## LUC7L – Uncharacterized protein in Gallus gallus

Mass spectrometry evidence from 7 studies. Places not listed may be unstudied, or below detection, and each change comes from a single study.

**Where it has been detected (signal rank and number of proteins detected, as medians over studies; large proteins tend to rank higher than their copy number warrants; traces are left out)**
• chondrogenic micromass culture  no. 1600 of 5900 (1 study)
• brain  no. 1800 of 6300 (1 study)
• embryonic fibroblasts  no. 1100 of 2300 (1 study)
• bursa of Fabricius (Gallus gallus with Reticuloendotheliosis virus)  no. 2000 of 5600 (1 study)
• midbrain  no. 2000 of 5800 (1 study)
• DT40 cells  no. 2600 of 4100 (1 study)

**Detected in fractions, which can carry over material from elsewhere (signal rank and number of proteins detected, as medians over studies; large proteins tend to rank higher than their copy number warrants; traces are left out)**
• DT40 cells, chromatin  no. 1400 of 5700 (1 study)

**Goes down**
• day 6 vs day 1 of chondrogenic culture, in chondrogenic micromass cultures from chicken embryonic limb bud chondroprogenitor cells: 1.6x (n=3)

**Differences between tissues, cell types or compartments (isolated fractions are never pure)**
• migrasomes (collagen) vs cell body, in Gallus gallus embryo cells: 1.9x lower (n=3)
• migrasomes (trypsin) vs cell body, in Gallus gallus embryo cells: 1.9x lower (n=2)